== Amino acids in fasting blood plasma of non-diabetic adults ==

Blood plasma was drawn at dawn after an overnight fast from adults without diabetes, who served as controls in a study of type 1 diabetes. Amino acids and related amines, including ammonia, were quantified by targeted liquid chromatography–tandem mass spectrometry against standards.

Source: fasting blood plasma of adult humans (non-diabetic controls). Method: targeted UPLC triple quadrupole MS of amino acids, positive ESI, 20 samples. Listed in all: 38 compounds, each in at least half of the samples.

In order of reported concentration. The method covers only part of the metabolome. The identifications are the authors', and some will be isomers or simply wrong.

rank	compound
1	Glutamine
2	Glycine
3	Alanine
4	Valine
5	Lysine
6	Threonine
7	Proline
8	Leucine
9	Serine
10	Histidine
11	Asparagine
12	Isoleucine
13	Cystine
14	Tryptophan
15	Arginine
16	Tyrosine
17	Phenylalanine
18	Ornithine
19	Taurine
20	Ammonia
21	Citrulline
22	Glutamic acid
23	Methionine
24	2-Aminobutyric acid
25	Ethanolamine
26	Hydroxyproline
27	1-Methylhistidine
28	beta-Alanine
29	3-Methylhistidine
30	Aspartic acid
31	Sarcosine
32	Homocystine
33	4-Aminobutyric acid
34	2-Aminoadipic acid
35	Cystathionine
36	Phosphoethanolamine
37	Hydroxylysine
38	3-Aminoisobutyric acid

Glutamine leads, followed by glycine, alanine and valine, matching the usual hierarchy of free amino acids in human plasma. Aspartic acid sits near the bottom of the list, as expected for plasma, where it circulates at low micromolar levels.